## Severely nitrogen-limited (C/N 115) versus carbon-limited yeast chemostat proteome (rows 1–167 of 668)

Saccharomyces cerevisiae was grown at a fixed dilution rate in chemostats limited either by glucose or, at the most extreme step here, by ammonium at a carbon-to-nitrogen ratio of 115. Glucose supply was the same in both, so the nitrogen-limited cells live with glucose in excess. Total cellular protein falls under nitrogen limitation, while growth rate stays the same.

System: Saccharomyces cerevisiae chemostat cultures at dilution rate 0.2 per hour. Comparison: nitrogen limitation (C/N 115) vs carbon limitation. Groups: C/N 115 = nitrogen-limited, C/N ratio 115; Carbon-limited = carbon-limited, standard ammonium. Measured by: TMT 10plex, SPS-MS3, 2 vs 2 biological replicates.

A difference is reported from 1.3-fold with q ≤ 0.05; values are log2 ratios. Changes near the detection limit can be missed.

Of 3240 proteins compared, 388 were higher and 280 lower in “C/N 115” than in “Carbon-limited”.

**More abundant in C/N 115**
DAL5 (Allantoate permease): +7.1, 2/2 agree; ASP3-4 (L-asparaginase 2-4): +6.2, 2/2 agree; DAL1 (Allantoinase): +5.4, 2/2 agree; YKL069W (Free methionine-R-sulfoxide reductase): +5.4, 2/2 agree; DAL4 (Allantoin permease): +5.0, 2/2 agree; TPO4 (Polyamine transporter 4): +5.0, 2/2 agree; DAL2 (Allantoicase): +4.2, 2/2 agree; GAP1 (General amino-acid permease GAP1): +4.2, 2/2 agree; ARI1 (NADPH-dependent aldehyde reductase ARI1): +4.1, 2/2 agree; DAL7 (Malate synthase 2): +4.1, 2/2 agree; MEP2 (Ammonium transporter MEP2): +4.1, 2/2 agree; PDC5 (Pyruvate decarboxylase isozyme 2): +4.0, 2/2 agree; DIP5 (Dicarboxylic amino acid permease): +3.7, 2/2 agree; YSP3 (Subtilisin-like protease 3): +3.6, 2/2 agree; VBA1 (Vacuolar basic amino acid transporter 1): +3.5, 2/2 agree; CPS1 (Carboxypeptidase S): +3.4, 2/2 agree.
AMD2 (Probable amidase): +3.4, 2/2 agree; DUR1,2 (Urea amidolyase): +3.4, 2/2 agree; PUT1 (Proline dehydrogenase, mitochondrial): +3.3, 2/2 agree; OPT2 (Oligopeptide transporter 2): +3.2, 2/2 agree; DLD2 (D-2-hydroxyglutarate--pyruvate transhydrogenase DLD2): +3.0, 2/2 agree; AHP1 (Peroxiredoxin AHP1): +3.0, 2/2 agree; YHI9 (Uncharacterized isomerase YHI9): +3.0, 2/2 agree; GIM5 (Prefoldin subunit 5): +2.9, 2/2 agree; PTR2 (Peptide transporter PTR2): +2.9, 2/2 agree; YMR090W (UPF0659 protein YMR090W): +2.8, 2/2 agree; DUR3 (Urea active transporter): +2.8, 2/2 agree; GPP1 (Glycerol-1-phosphate phosphohydrolase 1): +2.8, 2/2 agree; RPL9B (Large ribosomal subunit protein uL6B): +2.7, 2/2 agree; MRH1 (Protein MRH1): +2.7, 2/2 agree; ECM33 (Cell wall protein ECM33): +2.6, 2/2 agree; YLR460C (Uncharacterized protein YLR460C): +2.6, 2/2 agree.
AIM45 (Probable electron transfer flavoprotein subunit alpha, mitochondrial): +2.6, 2/2 agree; YPT52 (GTP-binding protein YPT52): +2.6, 2/2 agree; PHO13 (4-nitrophenylphosphatase): +2.6, 2/2 agree; PDC1 (Pyruvate decarboxylase isozyme 1): +2.6, 2/2 agree; PET10 (Protein PET10): +2.6, 2/2 agree; BMH2 (Protein BMH2): +2.5, 2/2 agree; SWP1 (Dolichyl-diphosphooligosaccharide--protein glycosyltransferase subunit SWP1): +2.5, 2/2 agree; COX2 (Cytochrome c oxidase subunit 2): +2.4, 2/2 agree; CDC19 (Pyruvate kinase 1): +2.4, 2/2 agree; SPC3 (Signal peptidase complex subunit 3): +2.4, 2/2 agree; PUT4 (Proline-specific permease): +2.4, 2/2 agree; YIR042C (Uncharacterized protein YIR042C): +2.3, 2/2 agree; COQ9 (Ubiquinone biosynthesis protein COQ9, mitochondrial): +2.3, 2/2 agree; PDC6 (Pyruvate decarboxylase isozyme 3): +2.3, 2/2 agree; HXT4 (Low-affinity glucose transporter HXT4): +2.3, 2/2 agree; RPO26 (DNA-directed RNA polymerases I, II, and III subunit RPABC2): +2.3, 2/2 agree.
EMP24 (Endosomal protein P24B): +2.3, 2/2 agree; YDL144C (Uncharacterized protein YDL144C): +2.3, 2/2 agree; PDB1 (Pyruvate dehydrogenase E1 component subunit beta, mitochondrial): +2.3, 2/2 agree; RPS30B (Small ribosomal subunit protein eS30B): +2.2, 2/2 agree; RPS7A (Small ribosomal subunit protein eS7A): +2.2, 2/2 agree; RPS9A (Small ribosomal subunit protein uS4A): +2.2, 2/2 agree; SSO1 (Protein SSO1): +2.2, 2/2 agree; PSA1 (Mannose-1-phosphate guanyltransferase): +2.2, 2/2 agree; YLR126C (Putative glutamine amidotransferase YLR126C): +2.2, 2/2 agree; WTM1 (Transcriptional modulator WTM1): +2.2, 2/2 agree; PRO3 (Pyrroline-5-carboxylate reductase): +2.1, 2/2 agree; CDC55 (Protein phosphatase PP2A regulatory subunit B): +2.1, 2/2 agree; RPL34B (Large ribosomal subunit protein eL34B): +2.1, 2/2 agree; PHO88 (SRP-independent targeting protein 3): +2.1, 2/2 agree; LCB3 (Dihydrosphingosine 1-phosphate phosphatase LCB3): +2.1, 2/2 agree; ERG10 (Acetyl-CoA acetyltransferase): +2.1, 2/2 agree.
BNA5 (Kynureninase): +2.1, 2/2 agree; YMR226C (NADP-dependent 3-hydroxy acid dehydrogenase): +2.1, 2/2 agree; GIM4 (Prefoldin subunit 2): +2.1, 2/2 agree; COX5B (Cytochrome c oxidase subunit 5B, mitochondrial): +2.0, 2/2 agree; PDI1 (Protein disulfide-isomerase): +2.0, 2/2 agree; GLO4 (Hydroxyacylglutathione hydrolase, mitochondrial): +2.0, 2/2 agree; HTB2 (Histone H2B.2): +2.0, 2/2 agree; MRX3 (MIOREX complex component 3): +2.0, 2/2 agree; HXT3 (Low-affinity glucose transporter HXT3): +2.0, 2/2 agree; PRE8 (Proteasome subunit alpha type-2): +2.0, 2/2 agree; PAA1 (Polyamine N-acetyltransferase 1): +2.0, 2/2 agree; TDH3 (Glyceraldehyde-3-phosphate dehydrogenase 3): +2.0, 2/2 agree; ADE16 (Bifunctional purine biosynthesis protein ADE16): +2.0, 2/2 agree; PST2 (Protoplast secreted protein 2): +2.0, 2/2 agree; YPT1 (GTP-binding protein YPT1): +2.0, 2/2 agree; CKS1 (Cyclin-dependent kinases regulatory subunit): +2.0, 2/2 agree.
CBS2 (Cytochrome B translational activator CBS2): +1.9, 2/2 agree; BUG1 (Binder of USO1 and GRH1 protein 1): +1.9, 2/2 agree; YOR283W (Broad-specificity phosphatase YOR283W): +1.9, 2/2 agree; PUB1 (Nuclear and cytoplasmic polyadenylated RNA-binding protein PUB1): +1.9, 2/2 agree.

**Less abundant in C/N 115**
JEN1 (Carboxylic acid transporter protein homolog): -6.6, 2/2 agree; ADH2 (Alcohol dehydrogenase 2): -6.5, 2/2 agree; ACS1 (Acetyl-coenzyme A synthetase 1): -6.2, 2/2 agree; FDH1 (Formate dehydrogenase 1): -5.5, 2/2 agree; YKL187C (Uncharacterized protein YKL187C): -5.2, 2/2 agree; FOX2 (Peroxisomal hydratase-dehydrogenase-epimerase): -5.1, 2/2 agree; CTA1 (Peroxisomal catalase A): -4.9, 2/2 agree; ICL2 (Mitochondrial 2-methylisocitrate lyase ICL2): -4.4, 2/2 agree; CIT3 (Citrate synthase 3, mitochondrial): -4.3, 2/2 agree; ICL1 (Isocitrate lyase): -4.2, 2/2 agree; POX1 (Acyl-coenzyme A oxidase): -4.1, 2/2 agree; ARO9 (Aromatic amino acid aminotransferase 2): -4.1, 2/2 agree; IDP2 (Isocitrate dehydrogenase [NADP] cytoplasmic): -3.9, 2/2 agree; YAT2 (Carnitine O-acetyltransferase YAT2): -3.9, 2/2 agree; CYB2 (L-lactate dehydrogenase (cytochrome)): -3.9, 2/2 agree; SFC1 (Succinate/fumarate mitochondrial transporter): -3.9, 2/2 agree; SSA3 (Heat shock protein SSA3): -3.7, 2/2 agree; GPI2 (Phosphatidylinositol N-acetylglucosaminyltransferase GPI2 subunit): -3.5, 2/2 agree; LPX1 (Peroxisomal membrane protein LPX1): -3.4, 2/2 agree.
TNA1 (High-affinity nicotinic acid transporter): -3.4, 2/2 agree; ZPS1 (Protein ZPS1): -3.3, 2/2 agree; BAP2 (Leu/Val/Ile amino-acid permease): -3.3, 2/2 agree; PDH1 (Probable 2-methylcitrate dehydratase): -3.3, 2/2 agree; HXT7 (High-affinity hexose transporter HXT7): -3.3, 2/2 agree; HEF3 (Elongation factor 3B): -3.1, 2/2 agree; FAA2 (Long-chain-fatty-acid--CoA ligase 2): -3.1, 2/2 agree; CAT2 (Carnitine O-acetyltransferase, mitochondrial): -3.0, 2/2 agree; TKL2 (Transketolase 2): -3.0, 2/2 agree; YAT1 (Putative mitochondrial carnitine O-acetyltransferase): -3.0, 2/2 agree; NQM1 (Transaldolase NQM1): -2.9, 2/2 agree; YRO2 (Protein YRO2): -2.8, 2/2 agree; OM14 (Mitochondrial outer membrane protein OM14): -2.7, 2/2 agree; TDH1 (Glyceraldehyde-3-phosphate dehydrogenase 1): -2.7, 2/2 agree; INO1 (Inositol-3-phosphate synthase): -2.7, 2/2 agree; ALD4 (Potassium-activated aldehyde dehydrogenase, mitochondrial): -2.7, 2/2 agree; CTR3 (Copper transport protein CTR3): -2.6, 2/2 agree; YNL108C (Uncharacterized protein YNL108C): -2.5, 2/2 agree; SPS19 (Peroxisomal 2,4-dienoyl-CoA reductase SPS19 [(3E)-enoyl-CoA-producing]): -2.5, 2/2 agree.
TY2B-LR1 (Transposon Ty2-LR1 Gag-Pol polyprotein): -2.5, 2/2 agree; AGX1 (Alanine--glyoxylate aminotransferase 1): -2.4, 2/2 agree; ACH1 (Acetyl-CoA hydrolase): -2.4, 2/2 agree; FMP45 (SUR7 family protein FMP45): -2.3, 2/2 agree; SNZ1 (Pyridoxal 5'-phosphate synthase subunit SNZ1): -2.3, 2/2 agree; ERG1 (Squalene epoxidase ERG1): -2.3, 2/2 agree; NDE2 (External NADH-ubiquinone oxidoreductase 2, mitochondrial): -2.3, 2/2 agree; HXT2 (High-affinity glucose transporter HXT2): -2.2, 2/2 agree; FBP1 (Fructose-1,6-bisphosphatase): -2.2, 2/2 agree; HSP26 (Heat shock protein 26): -2.2, 2/2 agree; LAP3 (Cysteine proteinase 1, mitochondrial): -2.1, 2/2 agree; ZRT1 (Zinc-regulated transporter 1): -2.1, 2/2 agree; DIC1 (Mitochondrial dicarboxylate transporter): -2.1, 2/2 agree; MSY1 (Tyrosine--tRNA ligase, mitochondrial): -2.1, 2/2 agree; SDH3 (Succinate dehydrogenase [ubiquinone] cytochrome b subunit, mitochondrial): -2.1, 2/2 agree; MID2 (Cell wall integrity sensor MID2): -2.0, 2/2 agree; BIO2 (Biotin synthase, mitochondrial): -2.0, 2/2 agree; SUC2 (Invertase 2): -2.0, 2/2 agree; PLB2 (Lysophospholipase 2): -2.0, 2/2 agree.
YAE1 (Protein YAE1): -1.9, 2/2 agree; MSD1 (Aspartate--tRNA ligase, mitochondrial): -1.9, 2/2 agree; ADH5 (Alcohol dehydrogenase 5): -1.9, 2/2 agree; LYP1 (Lysine-specific permease): -1.9, 2/2 agree; ZTA1 (Probable quinone oxidoreductase): -1.9, 2/2 agree; BNA4 (Kynurenine 3-monooxygenase): -1.9, 2/2 agree; HXK1 (Hexokinase-1): -1.9, 2/2 agree; ECI1 (3,2-trans-enoyl-CoA isomerase): -1.9, 2/2 agree; FUM1 (Fumarate hydratase, mitochondrial): -1.9, 2/2 agree; ECM19 (Protein ECM19): -1.9, 2/2 agree; CCM1 (Mitochondrial 15S rRNA processing factor CCM1): -1.9, 2/2 agree; MAL32 (Alpha-glucosidase MAL32): -1.9, 2/2 agree; GUT2 (Glycerol-3-phosphate dehydrogenase, mitochondrial): -1.8, 2/2 agree; RNT1 (Ribonuclease 3): -1.8, 2/2 agree; MSC6 (Meiotic sister-chromatid recombination protein 6, mitochondrial): -1.8, 2/2 agree; IMA4 (Oligo-1,6-glucosidase IMA4): -1.8, 2/2 agree; PDR12 (ATP-dependent permease PDR12): -1.8, 2/2 agree; PRM4 (Pheromone-regulated membrane protein 4): -1.7, 2/2 agree; PUF3 (mRNA-binding protein PUF3): -1.7, 2/2 agree.
BNA2 (Indoleamine 2,3-dioxygenase): -1.7, 2/2 agree; YGP1 (Protein YGP1): -1.7, 2/2 agree; YAH1 (Adrenodoxin homolog, mitochondrial): -1.7, 2/2 agree; COX11 (Cytochrome c oxidase assembly protein COX11, mitochondrial): -1.7, 2/2 agree; CAR2 (Ornithine aminotransferase): -1.7, 2/2 agree; GND2 (6-phosphogluconate dehydrogenase, decarboxylating 2): -1.7, 2/2 agree; IDP3 (Isocitrate dehydrogenase [NADP]): -1.7, 2/2 agree.

Induction of nitrogen-scavenging functions dominates the increases, including the allantoin pathway, urea amidolyase, the amidase AMD2, proline dehydrogenase and broad amino acid and peptide permeases. Decreases cover glucose-repressed carbon-scavenging pathways: acetate and ethanol use, the glyoxylate and 2-methylcitrate cycles (ICL1, ICL2, PDH1), carnitine shuttles (CAT2, YAT1, YAT2), peroxisomal beta-oxidation and the high-affinity glucose transporter HXT7.